Gprin2 G protein regulated inducer of neurite outgrowth 2, Mus musculus

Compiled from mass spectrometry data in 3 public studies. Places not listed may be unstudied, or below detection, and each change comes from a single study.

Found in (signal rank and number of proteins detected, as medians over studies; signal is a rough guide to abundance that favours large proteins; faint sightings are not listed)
thalamus; no. 5400 of 8800 (1 study)
brain; no. 5400 of 8300 (1 study)

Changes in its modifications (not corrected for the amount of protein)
S58 phosphorylation (A0A2I3BRN2): pilocarpine-induced status epilepticus vs mock treatment, both 4 h after, diazepam given to both, in hippocampus of adult male C57BL/6N mice: 1.3× lower (n=4)